== Gallus gallus WD_REPEATS_REGION domain-containing protein (WDR74) ==

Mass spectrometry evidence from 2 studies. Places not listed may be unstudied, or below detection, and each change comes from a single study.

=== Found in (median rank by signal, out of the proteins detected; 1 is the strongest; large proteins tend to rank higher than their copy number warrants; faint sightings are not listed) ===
- chondrogenic micromass culture: rank 2800 of 5900 (1 study)
- DT40 cells: rank 3700 of 6100 (1 study)

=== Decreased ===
- chondrogenic micromass cultures from chicken embryonic limb bud chondroprogenitor cells | day 15 vs day 1 of chondrogenic culture | 1.5-fold (n=3)